== Rhodotorula toruloides RHTO_03457 von Willebrand factor, type A domain containing protein ==

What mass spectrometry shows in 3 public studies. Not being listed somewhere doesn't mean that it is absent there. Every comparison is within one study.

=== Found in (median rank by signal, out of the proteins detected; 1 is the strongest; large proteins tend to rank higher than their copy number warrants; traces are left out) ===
cultured cells  no. 680 of 2800 (3 studies, 400 to 860)

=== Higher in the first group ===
120 h stationary phase vs 48 h exponential phase — Rhodotorula toruloides cells grown on xylose in batch bioreactors — 1.9x (n=3)
168 h late stationary phase vs 48 h exponential phase — Rhodotorula toruloides cells grown on xylose in batch bioreactors — 2.2x (n=3)